== Gallus gallus DCAF8 DDB1- and CUL4-associated factor 8 ==

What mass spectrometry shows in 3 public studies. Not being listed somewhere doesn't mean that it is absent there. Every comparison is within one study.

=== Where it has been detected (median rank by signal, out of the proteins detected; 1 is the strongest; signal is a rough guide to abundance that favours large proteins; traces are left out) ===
  brain: rank 3500 of 6300 (1 study)
  liver: rank 3500 of 5300 (1 study)
  DT40 cells: rank 4100 of 6100 (1 study)